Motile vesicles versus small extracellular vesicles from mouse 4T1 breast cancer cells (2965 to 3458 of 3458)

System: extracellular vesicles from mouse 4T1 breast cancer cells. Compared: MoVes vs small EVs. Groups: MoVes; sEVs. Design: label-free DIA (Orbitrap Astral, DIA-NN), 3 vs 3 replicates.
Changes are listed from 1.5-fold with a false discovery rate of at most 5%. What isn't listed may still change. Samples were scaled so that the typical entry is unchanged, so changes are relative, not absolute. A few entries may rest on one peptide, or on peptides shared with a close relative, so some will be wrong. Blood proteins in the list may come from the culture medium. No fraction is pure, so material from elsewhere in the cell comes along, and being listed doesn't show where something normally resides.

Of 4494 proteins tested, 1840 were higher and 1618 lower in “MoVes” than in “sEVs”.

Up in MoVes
Celsr2 [Q9R0M0] — 2.4×, 3/3 agree
Npr3 [P70180] — 2.4×, 3/3 agree
Ciapin1 [Q8WTY4] — 2.4×, 3/3 agree
Fscn1 [Q61553] — 2.4×, 3/3 agree
Lgals3 [P16110] — 2.4×, 3/3 agree
Insr [P15208] — 2.4×, 3/3 agree
Bles03 [Q8VD62] — 2.4×, 3/3 agree
Ly75 [Q60767] — 2.4×, 3/3 agree
Tpd52 [Q62393] — 2.4×, 3/3 agree
Inhba [Q04998] — 2.4×, 3/3 agree
Dohh [Q99LN9] — 2.4×, 3/3 agree
Herc2 [Q4U2R1] — 2.4×, 3/3 agree
Actb [P60710] — 2.4×, 3/3 agree
Vps26c [O35075] — 2.4×, 3/3 agree
Neu1 [O35657] — 2.4×, 3/3 agree
Chic2 [Q9D9G3] — 2.4×, 3/3 agree
Twf2 [Q9Z0P5] — 2.4×, 3/3 agree
Cxcl1 [P12850] — 2.4×, 3/3 agree
Ddb1 [Q3U1J4] — 2.4×, 3/3 agree
Tpt1 [P63028] — 2.4×, 3/3 agree
Cr1l [Q64735] — 2.4×, 3/3 agree
Mical3 [Q8CJ19] — 2.3×, 2/2 agree
Tmem237 [Q3V0J1] — 2.3×, 3/3 agree
Tsnax [Q9QZE7] — 2.3×, 3/3 agree
Ap1m1 [P35585] — 2.3×, 3/3 agree
Stard3nl [Q9DCI3] — 2.3×, 3/3 agree
Ilvbl [Q8BU33] — 2.3×, 3/3 agree
Tjp2 [Q9Z0U1] — 2.3×, 3/3 agree
Gsta4 [P24472] — 2.3×, 3/3 agree
Cnnm4 [Q69ZF7] — 2.3×, 3/3 agree
Lxn [P70202] — 2.3×, 3/3 agree
Atp2a2 [O55143] — 2.3×, 3/3 agree
Uaca [Q8CGB3] — 2.3×, 3/3 agree
Smap1 [Q91VZ6] — 2.3×, 3/3 agree
Cd63 [P41731] — 2.3×, 3/3 agree
Gabarapl2 [P60521] — 2.3×, 3/3 agree
Mettl9 [Q9EPL4] — 2.3×, 3/3 agree
Ap2m1 [P84091] — 2.3×, 3/3 agree
Fkbp1a [P26883] — 2.3×, 3/3 agree
Scamp2 [Q9ERN0] — 2.3×, 3/3 agree
Dctpp1 [Q9QY93] — 2.3×, 2/2 agree
Mdh1 [P14152] — 2.3×, 3/3 agree
Coasy [Q9DBL7] — 2.3×, 3/3 agree
Tmem50a [Q9CXL1] — 2.2×, 3/3 agree
Cab39l [Q9DB16] — 2.2×, 3/3 agree
Slc4a2 [P13808] — 2.2×, 3/3 agree
Ap1g1 [P22892] — 2.2×, 3/3 agree
Fahd2a [Q3TC72] — 2.2×, 3/3 agree
Hgsnat [Q3UDW8] — 2.2×, 3/3 agree
Bnip2 [O54940] — 2.2×, 3/3 agree
Cap1 [P40124] — 2.2×, 3/3 agree
Faf2 [Q3TDN2] — 2.2×, 2/2 agree
Trpm4 [Q7TN37] — 2.2×, 3/3 agree
Lactb2 [Q99KR3] — 2.2×, 3/3 agree
Stx16 [Q8BVI5] — 2.2×, 3/3 agree
Kif4 [P33174] — 2.2×, 3/3 agree
Ugcg [O88693] — 2.2×, 3/3 agree
Icam1 [P13597] — 2.2×, 3/3 agree
Fam107b [Q3TGF2] — 2.2×, 3/3 agree
Mpst [Q99J99] — 2.2×, 3/3 agree
Hmox2 [O70252] — 2.2×, 3/3 agree
Fth1 [P09528] — 2.2×, 3/3 agree
Ldha [P06151] — 2.2×, 3/3 agree
Cept1 [Q8BGS7] — 2.2×, 3/3 agree
Filip1l [Q6P6L0] — 2.2×, 2/2 agree
Igsf9 [Q05BQ1] — 2.2×, 3/3 agree
Rtn4 [Q99P72] — 2.2×, 3/3 agree
Card9 [A2AIV8] — 2.2×, 3/3 agree
Vamp3 [P63024] — 2.2×, 3/3 agree
Dut [Q9CQ43] — 2.2×, 3/3 agree
Sppl2b [Q3TD49] — 2.2×, 3/3 agree
Dock4 [P59764] — 2.2×, 3/3 agree
Fzd6 [Q61089] — 2.2×, 3/3 agree
Scarb1 [Q61009] — 2.1×, 3/3 agree
Dipk2a [Q3USZ8] — 2.1×, 3/3 agree
Atp1a1 [Q8VDN2] — 2.1×, 3/3 agree
Ttc5 [Q99LG4] — 2.1×, 3/3 agree
Baz1a [O88379] — 2.1×, 2/2 agree
Slc46a1 [Q6PEM8] — 2.1×, 3/3 agree
Serpinb6 [Q60854] — 2.1×, 3/3 agree
Ap1s3 [Q7TN05] — 2.1×, 3/3 agree
Nme6 [O88425] — 2.1×, 3/3 agree
Arpc2 [Q9CVB6] — 2.1×, 3/3 agree
Bcl2 [P10417] — 2.1×, 2/2 agree
Capza2 [P47754] — 2.1×, 3/3 agree
Leprot [O89013] — 2.1×, 3/3 agree
Vat1 [Q62465] — 2.1×, 3/3 agree
Pgam1 [Q9DBJ1] — 2.1×, 3/3 agree
Ppp3cb [P48453] — 2.1×, 2/2 agree
Farp2 [Q91VS8] — 2.1×, 3/3 agree
Ufsp2 [Q99K23] — 2.1×, 3/3 agree
Fam43a [Q8BUP8] — 2.1×, 3/3 agree
Ywhae [P62259] — 2.1×, 3/3 agree
Bicd2 [Q921C5] — 2.1×, 3/3 agree
Bckdk [O55028] — 2×, 3/3 agree
Slc2a1 [P17809] — 2×, 3/3 agree
Actrt2 [Q9D9L5] — 2×, 3/3 agree
Kiaa0319l [Q8K135] — 2×, 3/3 agree
Snap29 [Q9ERB0] — 2×, 3/3 agree
Shtn1 [Q8K2Q9] — 2×, 3/3 agree
Enah [Q03173] — 2×, 3/3 agree
Vcam1 [P29533] — 2×, 3/3 agree
Shb [Q6PD21] — 2×, 3/3 agree
Pitpna [P53810] — 2×, 3/3 agree
Abcc1 [O35379] — 2×, 3/3 agree
Pebp1 [P70296] — 2×, 3/3 agree
Plet1 [Q8VEN2] — 2×, 3/3 agree
Sema4c [Q64151] — 2×, 3/3 agree
Aldh3b1 [Q80VQ0] — 2×, 3/3 agree
Slc39a1 [Q9QZ03] — 2×, 3/3 agree
Sema3e [P70275] — 2×, 3/3 agree
Mfsd8 [Q8BH31] — 2×, 3/3 agree
Dagla [Q6WQJ1] — 2×, 3/3 agree
Ftl1 [P29391] — 2×, 3/3 agree
Adh7 [Q64437] — 2×, 3/3 agree
Pld3 [O35405] — 2×, 3/3 agree
Arpc5 [Q9CPW4] — 2×, 3/3 agree
Slc44a3 [Q921V7] — 2×, 3/3 agree
Serinc1 [Q9QZI8] — 2×, 3/3 agree
Specc1l [Q2KN98] — 2×, 3/3 agree
Myadm [O35682] — 2×, 3/3 agree
Gnpda2 [Q9CRC9] — 2×, 3/3 agree
Dst [Q91ZU6] — 2×, 3/3 agree
Cmtm6 [Q9CZ69] — 2×, 3/3 agree
Hip1r [Q9JKY5] — 1.9×, 3/3 agree
Lrig1 [P70193] — 1.9×, 3/3 agree
Lamb2 [Q61292] — 1.9×, 3/3 agree
Cacybp [Q9CXW3] — 1.9×, 3/3 agree
Nectin1 [Q9JKF6] — 1.9×, 3/3 agree
Calcoco1 [Q8CGU1] — 1.9×, 3/3 agree
Txndc17 [Q9CQM5] — 1.9×, 3/3 agree
Kif20a [P97329] — 1.9×, 3/3 agree
Tmem63b [Q3TWI9] — 1.9×, 3/3 agree
Traf2 [P39429] — 1.9×, 2/2 agree
Pde12 [Q3TIU4] — 1.9×, 3/3 agree
Czib [Q8BHG2] — 1.9×, 3/3 agree
Pnpo [Q91XF0] — 1.9×, 3/3 agree
Atp11c [Q9QZW0] — 1.9×, 3/3 agree
Nqo2 [Q9JI75] — 1.9×, 3/3 agree
Dpp3 [Q99KK7] — 1.9×, 3/3 agree
Spag7 [Q7TNE3] — 1.9×, 3/3 agree
Txn [P10639] — 1.9×, 3/3 agree
Ltbp2 [O08999] — 1.9×, 3/3 agree
Rps6ka4 [Q9Z2B9] — 1.9×, 2/2 agree
Lmnb2 [P21619] — 1.9×, 3/3 agree
Ralgapb [Q8BQZ4] — 1.9×, 3/3 agree
Dnaaf10 [Q8BGF3] — 1.9×, 3/3 agree
Sft2d2 [Q8VD57] — 1.9×, 3/3 agree
Sqstm1 [Q64337] — 1.9×, 3/3 agree
Aldoa [P05064] — 1.9×, 3/3 agree
Ifnar1 [P33896] — 1.9×, 3/3 agree
Pex5 [O09012] — 1.9×, 3/3 agree
Sec22b [O08547] — 1.9×, 3/3 agree
Atp6ap2 [Q9CYN9] — 1.9×, 3/3 agree
Fbxo6 [Q9QZN4] — 1.9×, 3/3 agree
Pdgfa [P20033] — 1.9×, 3/3 agree
Rhbdf1 [Q6PIX5] — 1.9×, 3/3 agree
Plscr2 [Q9DCW2] — 1.9×, 3/3 agree
Arpin [Q9D0A3] — 1.9×, 3/3 agree
Erc1 [Q99MI1] — 1.8×, 3/3 agree
Kif20b [Q80WE4] — 1.8×, 3/3 agree
Thop1 [Q8C1A5] — 1.8×, 3/3 agree
Shcbp1 [Q9Z179] — 1.8×, 3/3 agree
Kctd3 [Q8BFX3] — 1.8×, 3/3 agree
Iqgap1 [Q9JKF1] — 1.8×, 3/3 agree
Ezr [P26040] — 1.8×, 3/3 agree
Wdr48 [Q8BH57] — 1.8×, 3/3 agree
Ncoa4 [Q5U4H9] — 1.8×, 3/3 agree
Pdlim5 [Q8CI51] — 1.8×, 3/3 agree
Irgq [Q8VIM9] — 1.8×, 3/3 agree
Cnn3 [Q9DAW9] — 1.8×, 3/3 agree
Fabp5 [Q05816] — 1.8×, 3/3 agree
Slc5a6 [Q5U4D8] — 1.8×, 3/3 agree
Prep [Q9QUR6] — 1.8×, 3/3 agree
Tnfrsf1b [P25119] — 1.8×, 3/3 agree
Trmt11 [Q9CWH5] — 1.8×, 3/3 agree
S1pr2 [P52592] — 1.8×, 3/3 agree
Prdx2 [Q61171] — 1.8×, 3/3 agree
Itpr3 [P70227] — 1.8×, 3/3 agree
Tnfrsf23 [Q9ER63] — 1.8×, 3/3 agree
Ywhag [P61982] — 1.8×, 3/3 agree
Abhd14b [Q8VCR7] — 1.8×, 3/3 agree
Shroom2 [A2ALU4] — 1.8×, 3/3 agree
H2-L [P01897] — 1.8×, 3/3 agree
Adck5 [Q80V03] — 1.8×, 3/3 agree
Ufd1 [P70362] — 1.7×, 3/3 agree
Cttn [Q60598] — 1.7×, 3/3 agree
Tjp1 [P39447] — 1.7×, 3/3 agree
P10404 (MLV-related proviral Env polyprotein) — 1.7×, 3/3 agree
Nudt3 [Q9JI46] — 1.7×, 3/3 agree
Nup214 [Q80U93] — 1.7×, 3/3 agree
Rnf128 [Q9D304] — 1.7×, 3/3 agree
Tmprss11e [Q5S248] — 1.7×, 3/3 agree
Abracl [Q4KML4] — 1.7×, 3/3 agree
Met [P16056] — 1.7×, 3/3 agree
Npepl1 [Q6NSR8] — 1.7×, 3/3 agree
Arpc3 [Q9JM76] — 1.7×, 3/3 agree
Itgb4 [A2A863] — 1.7×, 3/3 agree
Cant1 [Q8VCF1] — 1.7×, 3/3 agree
Ap1s1 [P61967] — 1.7×, 3/3 agree
Gdpd5 [Q640M6] — 1.7×, 3/3 agree
Pard6b [Q9JK83] — 1.7×, 3/3 agree
Gramd4 [Q8CB44] — 1.7×, 3/3 agree
Celsr1 [O35161] — 1.7×, 3/3 agree
Yipf1 [Q91VU1] — 1.7×, 3/3 agree
Itga2 [Q62469] — 1.7×, 3/3 agree
Ano1 [Q8BHY3] — 1.7×, 3/3 agree
Ankrd52 [Q8BTI7] — 1.7×, 2/2 agree
Trpv4 [Q9EPK8] — 1.7×, 3/3 agree
Abcb11 [Q9QY30] — 1.7×, 3/3 agree
Csnk2b [P67871] — 1.7×, 3/3 agree
Cab39 [Q06138] — 1.7×, 3/3 agree
Slc15a4 [Q91W98] — 1.7×, 3/3 agree
Slc1a5 [P51912] — 1.7×, 3/3 agree
Akr1a1 [Q9JII6] — 1.7×, 3/3 agree
Nutf2 [P61971] — 1.7×, 3/3 agree
Ralgapa1 [Q6GYP7] — 1.7×, 3/3 agree
Gsto1 [O09131] — 1.7×, 3/3 agree
Fah [P35505] — 1.7×, 3/3 agree
Scin [Q60604] — 1.7×, 3/3 agree
Slc6a6 [O35316] — 1.7×, 3/3 agree
Ddx20 [Q9JJY4] — 1.7×, 2/2 agree
Cnn2 [Q08093] — 1.6×, 3/3 agree
Mfsd14b [Q8CIA9] — 1.6×, 3/3 agree
Klrg2 [Q3UM83] — 1.6×, 3/3 agree
Ppp5c [Q60676] — 1.6×, 3/3 agree
Tmem161b [Q8C2L6] — 1.6×, 3/3 agree
Plcd1 [Q8R3B1] — 1.6×, 3/3 agree
Atox1 [O08997] — 1.6×, 3/3 agree
Ltbp4 [Q8K4G1] — 1.6×, 3/3 agree
Tatdn1 [Q6P8M1] — 1.6×, 3/3 agree
Anxa8 [O35640] — 1.6×, 3/3 agree
Scpep1 [Q920A5] — 1.6×, 3/3 agree
Coro1b [Q9WUM3] — 1.6×, 3/3 agree
Thg1l [Q9CY52] — 1.6×, 3/3 agree
Anxa3 [O35639] — 1.6×, 3/3 agree
Bag3 [Q9JLV1] — 1.6×, 3/3 agree
Tgfb1 [P04202] — 1.6×, 3/3 agree
Arpc5l [Q9D898] — 1.6×, 3/3 agree
Abcb1b [P06795] — 1.6×, 3/3 agree
Ccs [Q9WU84] — 1.6×, 3/3 agree
Fam53c [Q8BXQ8] — 1.6×, 3/3 agree
Mapre1 [Q61166] — 1.6×, 3/3 agree
Ddr2 [Q62371] — 1.6×, 3/3 agree
Gga3 [Q8BMI3] — 1.6×, 3/3 agree
Arpc1b [Q9WV32] — 1.6×, 3/3 agree
Park7 [Q99LX0] — 1.6×, 3/3 agree
B3galt4 [Q9Z0F0] — 1.5×, 3/3 agree
Arhgap32 [Q811P8] — 1.5×, 3/3 agree
Idi1 [P58044] — 1.5×, 3/3 agree
Rgs3 [Q9DC04] — 1.5×, 3/3 agree
Dbi [P31786] — 1.5×, 3/3 agree
Arpc4 [P59999] — 1.5×, 3/3 agree
Naxd [Q9CZ42] — 1.5×, 3/3 agree
H2-K1 [P01902] — 1.5×, 3/3 agree
Pgd [Q9DCD0] — 1.5×, 3/3 agree
C3 [P01027] — 1.5×, 3/3 agree
Palld [Q9ET54] — 1.5×, 3/3 agree
Col18a1 [P39061] — 1.5×, 3/3 agree
Bltp1 [A2AAE1] — 1.5×, 3/3 agree
Fam177a1 [Q8BR63] — 1.5×, 3/3 agree
Lrrc8d [Q8BGR2] — 1.5×, 3/3 agree
Hyal2 [O35632] — 1.5×, 3/3 agree
Clint1 [Q99KN9] — 1.5×, 3/3 agree
Trmt112 [Q9DCG9] — 1.5×, 3/3 agree
Hspa8 [P63017] — 1.5×, 3/3 agree
Mfap3 [Q922T2] — 1.5×, 3/3 agree
Psmf1 [Q8BHL8] — 1.5×, 3/3 agree
Basp1 [Q91XV3] — 1.5×, 3/3 agree

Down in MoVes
Lrp5 [Q91VN0] — 1.9×, 3/3 agree
Klhdc4 [Q921I2] — 1.9×, 3/3 agree
Casp3 [P70677] — 1.9×, 3/3 agree
Trappc9 [Q3U0M1] — 1.9×, 2/2 agree
Tbc1d15 [Q9CXF4] — 1.9×, 3/3 agree
Rab11fip5 [Q8R361] — 1.9×, 2/2 agree
Gipc2 [Q9Z2H7] — 1.9×, 3/3 agree
Slc12a7 [Q9WVL3] — 1.9×, 3/3 agree
Stk16 [O88697] — 1.9×, 3/3 agree
Usp8 [Q80U87] — 1.9×, 3/3 agree
Baiap2 [Q8BKX1] — 1.9×, 3/3 agree
Tollip [Q9QZ06] — 1.9×, 3/3 agree
Cnnm3 [Q32NY4] — 1.9×, 3/3 agree
Cdk17 [Q8K0D0] — 1.9×, 3/3 agree
Pkn1 [P70268] — 1.9×, 3/3 agree
Ube2d3 [P61079] — 1.9×, 3/3 agree
Cd14 [P10810] — 1.9×, 3/3 agree
Kdm1a [Q6ZQ88] — 1.9×, 3/3 agree
Stk3 [Q9JI10] — 1.9×, 3/3 agree
Atxn10 [P28658] — 1.9×, 3/3 agree
Ipo9 [Q91YE6] — 1.9×, 3/3 agree
Ifitm2 [Q99J93] — 1.9×, 3/3 agree
Heatr5b [Q8C547] — 1.9×, 2/2 agree
Epb41l1 [Q9Z2H5] — 1.9×, 3/3 agree
Cdc27 [A2A6Q5] — 1.9×, 2/2 agree
Ppm1a [P49443] — 1.9×, 3/3 agree
Rap1gds1 [E9Q912] — 1.9×, 3/3 agree
Ubash3b [Q8BGG7] — 1.9×, 2/2 agree
Jak2 [Q62120] — 1.9×, 3/3 agree
Adsl [P54822] — 1.9×, 3/3 agree
Agap3 [Q8VHH5] — 1.9×, 3/3 agree
Trip6 [Q9Z1Y4] — 1.8×, 3/3 agree
Lrsam1 [Q80ZI6] — 1.8×, 3/3 agree
Ube2o [Q6ZPJ3] — 1.8×, 2/2 agree
Cd38 [P56528] — 1.8×, 3/3 agree
Aacs [Q9D2R0] — 1.8×, 3/3 agree
Ppme1 [Q8BVQ5] — 1.8×, 3/3 agree
Oga [Q9EQQ9] — 1.8×, 3/3 agree
Copz1 [P61924] — 1.8×, 3/3 agree
Dock5 [B2RY04] — 1.8×, 3/3 agree
Ube2h [P62257] — 1.8×, 2/2 agree
Nck1 [Q99M51] — 1.8×, 3/3 agree
Cyth2 [P63034] — 1.8×, 3/3 agree
Dynlrb1 [P62627] — 1.8×, 3/3 agree
Thoc5 [Q8BKT7] — 1.8×, 3/3 agree
Rac1 [P63001] — 1.8×, 3/3 agree
Parp10 [Q8CIE4] — 1.8×, 2/2 agree
Eif1 [P48024] — 1.8×, 3/3 agree
Fmr1 [P35922] — 1.8×, 3/3 agree
Cep55 [Q8BT07] — 1.8×, 3/3 agree
Otub1 [Q7TQI3] — 1.8×, 3/3 agree
Gpd1l [Q3ULJ0] — 1.8×, 3/3 agree
Pwp1 [Q99LL5] — 1.8×, 3/3 agree
Araf [P04627] — 1.8×, 3/3 agree
Mroh1 [E0CZ22] — 1.8×, 3/3 agree
Eepd1 [Q3TGW2] — 1.8×, 2/2 agree
Psmb4 [P99026] — 1.8×, 3/3 agree
Rpl37a [P61514] — 1.8×, 3/3 agree
Pacsin2 [Q9WVE8] — 1.8×, 3/3 agree
Sos1 [Q62245] — 1.8×, 3/3 agree
Capn2 [O08529] — 1.8×, 3/3 agree
Anln [Q8K298] — 1.8×, 3/3 agree
Klhdc8a [Q91XA8] — 1.8×, 2/2 agree
C4b [P01029] — 1.8×, 3/3 agree
Depdc1b [Q8BH88] — 1.8×, 2/2 agree
Zdhhc13 [Q9CWU2] — 1.8×, 3/3 agree
Otud7b [B2RUR8] — 1.8×, 3/3 agree
Ifih1 [Q8R5F7] — 1.8×, 3/3 agree
Vps35l [Q8BWQ6] — 1.8×, 3/3 agree
Wbp2 [P97765] — 1.8×, 3/3 agree
Exoc1 [Q8R3S6] — 1.8×, 3/3 agree
Tsku [Q8CBR6] — 1.8×, 3/3 agree
Wdr91 [Q7TMQ7] — 1.8×, 3/3 agree
Grcc10 [O35127] — 1.8×, 3/3 agree
Pals2 [Q9JLB0] — 1.8×, 3/3 agree
Ipo4 [Q8VI75] — 1.8×, 3/3 agree
Dctn1 [O08788] — 1.8×, 3/3 agree
Elmo2 [Q8BHL5] — 1.8×, 2/2 agree
Tnks1bp1 [P58871] — 1.8×, 2/2 agree
Cope [O89079] — 1.8×, 3/3 agree
Xpnpep1 [Q6P1B1] — 1.8×, 3/3 agree
Map3k4 [O08648] — 1.8×, 2/2 agree
Mon2 [Q80TL7] — 1.8×, 3/3 agree
Ola1 [Q9CZ30] — 1.7×, 3/3 agree
Hif1an [Q8BLR9] — 1.7×, 3/3 agree
Fibp [Q9JI19] — 1.7×, 3/3 agree
Rragc [Q99K70] — 1.7×, 3/3 agree
Il17ra [Q60943] — 1.7×, 2/2 agree
Rab25 [Q9WTL2] — 1.7×, 3/3 agree
Gnai2 [P08752] — 1.7×, 3/3 agree
Aida [Q8C4Q6] — 1.7×, 3/3 agree
Csrp1 [P97315] — 1.7×, 3/3 agree
Cdh1 [P09803] — 1.7×, 3/3 agree
Oaf [Q8QZR4] — 1.7×, 3/3 agree
Cul3 [Q9JLV5] — 1.7×, 3/3 agree
Spred1 [Q924S8] — 1.7×, 3/3 agree
Arf2 [Q8BSL7] — 1.7×, 3/3 agree
Dnaja4 [Q9JMC3] — 1.7×, 3/3 agree
Lpar6 [Q8BMC0] — 1.7×, 3/3 agree
Nap1l4 [Q78ZA7] — 1.7×, 3/3 agree
Lasp1 [Q61792] — 1.7×, 3/3 agree
Myo1c [Q9WTI7] — 1.7×, 3/3 agree
Ehbp1 [Q69ZW3] — 1.7×, 2/2 agree
Gnai3 [Q9DC51] — 1.7×, 3/3 agree
Psmd9 [Q9CR00] — 1.7×, 3/3 agree
Ppat [Q8CIH9] — 1.7×, 3/3 agree
Tln1 [P26039] — 1.7×, 3/3 agree
Epb41 [P48193] — 1.7×, 3/3 agree
Pgm3 [Q9CYR6] — 1.7×, 3/3 agree
Nop56 [Q9D6Z1] — 1.7×, 3/3 agree
Mob4 [Q6PEB6] — 1.7×, 3/3 agree
Flot2 [Q60634] — 1.7×, 3/3 agree
Rgs12 [Q8CGE9] — 1.7×, 3/3 agree
Mtss1 [Q8R1S4] — 1.7×, 2/2 agree
Celf1 [P28659] — 1.7×, 3/3 agree
Tom1 [O88746] — 1.7×, 3/3 agree
Capns1 [O88456] — 1.7×, 3/3 agree
Nfkb2 [Q9WTK5] — 1.7×, 3/3 agree
Stard10 [Q9JMD3] — 1.7×, 3/3 agree
Elob [P62869] — 1.7×, 3/3 agree
Lamtor1 [Q9CQ22] — 1.7×, 3/3 agree
Uap1 [Q91YN5] — 1.7×, 3/3 agree
Adamts4 [Q8BNJ2] — 1.7×, 2/2 agree
Pbdc1 [Q9D0B6] — 1.7×, 3/3 agree
Vps13a [Q5H8C4] — 1.7×, 3/3 agree
Hook3 [Q8BUK6] — 1.7×, 3/3 agree
Napa [Q9DB05] — 1.7×, 3/3 agree
Clns1a [Q61189] — 1.7×, 3/3 agree
Eif2s1 [Q6ZWX6] — 1.7×, 3/3 agree
Eif4g2 [Q62448] — 1.7×, 3/3 agree
Psme2 [P97372] — 1.7×, 3/3 agree
Hint1 [P70349] — 1.7×, 3/3 agree
Rpl10a [P53026] — 1.7×, 3/3 agree
Napg [Q9CWZ7] — 1.7×, 3/3 agree
Marveld2 [Q3UZP0] — 1.7×, 3/3 agree
Vamp8 [O70404] — 1.7×, 3/3 agree
Myh14 [Q6URW6] — 1.7×, 3/3 agree
Yars1 [Q91WQ3] — 1.7×, 3/3 agree
Hic2 [Q9JLZ6] — 1.7×, 3/3 agree
Axl [Q00993] — 1.7×, 3/3 agree
Hsph1 [Q61699] — 1.6×, 3/3 agree
Impdh1 [P50096] — 1.6×, 2/2 agree
Asl [Q91YI0] — 1.6×, 3/3 agree
Dennd2d [Q91VV4] — 1.6×, 3/3 agree
Eny2 [Q9JIX0] — 1.6×, 3/3 agree
Itga5 [P11688] — 1.6×, 3/3 agree
Shoc2 [O88520] — 1.6×, 3/3 agree
Epb41l5 [Q8BGS1] — 1.6×, 3/3 agree
Sh3glb1 [Q9JK48] — 1.6×, 3/3 agree
Pi4k2a [Q2TBE6] — 1.6×, 3/3 agree
Myh9 [Q8VDD5] — 1.6×, 3/3 agree
Cnp [P16330] — 1.6×, 3/3 agree
Trappc6b [Q9D289] — 1.6×, 3/3 agree
Frmd6 [Q8C0V9] — 1.6×, 3/3 agree
Nrp2 [O35375] — 1.6×, 3/3 agree
Steap2 [Q8BWB6] — 1.6×, 3/3 agree
Atp6v1b2 [P62814] — 1.6×, 3/3 agree
Hnrnpl [Q8R081] — 1.6×, 3/3 agree
Nckipsd [Q9ESJ4] — 1.6×, 2/2 agree
S100a10 [P08207] — 1.6×, 3/3 agree
Hspa14 [Q99M31] — 1.6×, 3/3 agree
Rabggta [Q9JHK4] — 1.6×, 3/3 agree
Mif [P34884] — 1.6×, 3/3 agree
Lmnb1 [P14733] — 1.6×, 3/3 agree
Dync1i2 [O88487] — 1.6×, 3/3 agree
Psma5 [Q9Z2U1] — 1.6×, 3/3 agree
Mapk13 [Q9Z1B7] — 1.6×, 3/3 agree
Epha2 [Q03145] — 1.6×, 3/3 agree
Ddr1 [Q03146] — 1.6×, 3/3 agree
Ralb [Q9JIW9] — 1.6×, 3/3 agree
Psmb3 [Q9R1P1] — 1.6×, 3/3 agree
Snx27 [Q3UHD6] — 1.6×, 3/3 agree
Rmc1 [Q8VC42] — 1.6×, 3/3 agree
Pdcd10 [Q8VE70] — 1.6×, 3/3 agree
Nedd4 [P46935] — 1.6×, 3/3 agree
Cand1 [Q6ZQ38] — 1.6×, 3/3 agree
Arl2 [Q9D0J4] — 1.6×, 3/3 agree
Mfge8 [P21956] — 1.6×, 3/3 agree
Diaph1 [O08808] — 1.6×, 3/3 agree
Gclc [P97494] — 1.6×, 3/3 agree
Fbxo2 [Q80UW2] — 1.6×, 3/3 agree
Slc22a23 [Q3UHH2] — 1.6×, 3/3 agree
Eps8l2 [Q99K30] — 1.6×, 3/3 agree
Btc [Q05928] — 1.6×, 3/3 agree
Ptgr1 [Q91YR9] — 1.6×, 3/3 agree
Eif4e2 [Q8BMB3] — 1.6×, 3/3 agree
Ptp4a1 [Q63739] — 1.6×, 3/3 agree
Ube4a [E9Q735] — 1.6×, 3/3 agree
Nae1 [Q8VBW6] — 1.6×, 3/3 agree
Ptprs [B0V2N1] — 1.6×, 3/3 agree
Pkn2 [Q8BWW9] — 1.6×, 3/3 agree
Unc119b [Q8C4B4] — 1.6×, 3/3 agree
Trappc3 [O55013] — 1.6×, 3/3 agree
Mindy3 [Q9CV28] — 1.6×, 3/3 agree
Copb2 [O55029] — 1.6×, 3/3 agree
Itpripl2 [Q3UV16] — 1.6×, 3/3 agree
Trmt5 [Q9D0C4] — 1.6×, 2/2 agree
Grk2 [Q99MK8] — 1.6×, 3/3 agree
Lsm6 [P62313] — 1.5×, 3/3 agree
Psmb6 [Q60692] — 1.5×, 3/3 agree
Mtmr10 [Q7TPM9] — 1.5×, 2/2 agree
Stat6 [P52633] — 1.5×, 3/3 agree
Gna13 [P27601] — 1.5×, 3/3 agree
Il13ra1 [O09030] — 1.5×, 3/3 agree
Psma4 [Q9R1P0] — 1.5×, 3/3 agree
Afap1 [Q80YS6] — 1.5×, 3/3 agree
Ckap5 [A2AGT5] — 1.5×, 3/3 agree
Anapc1 [P53995] — 1.5×, 3/3 agree
Adgre5 [Q9Z0M6] — 1.5×, 3/3 agree
Cops3 [O88543] — 1.5×, 3/3 agree
Mmp14 [P53690] — 1.5×, 3/3 agree
Pip5k1c [O70161] — 1.5×, 3/3 agree
Ptpn11 [P35235] — 1.5×, 3/3 agree
S100a14 [Q9D2Q8] — 1.5×, 3/3 agree
Cdc42bpg [Q80UW5] — 1.5×, 2/2 agree
Aldoc [P05063] — 1.5×, 3/3 agree
Snx1 [Q9WV80] — 1.5×, 3/3 agree
Parva [Q9EPC1] — 1.5×, 3/3 agree
Pdap1 [Q3UHX2] — 1.5×, 3/3 agree
Cbfb [Q08024] — 1.5×, 3/3 agree
Ext1 [P97464] — 1.5×, 3/3 agree
Bmpr2 [O35607] — 1.5×, 3/3 agree
Eif4g1 [Q6NZJ6] — 1.5×, 3/3 agree
Slc20a1 [Q61609] — 1.5×, 3/3 agree
Cldn4 [O35054] — 1.5×, 3/3 agree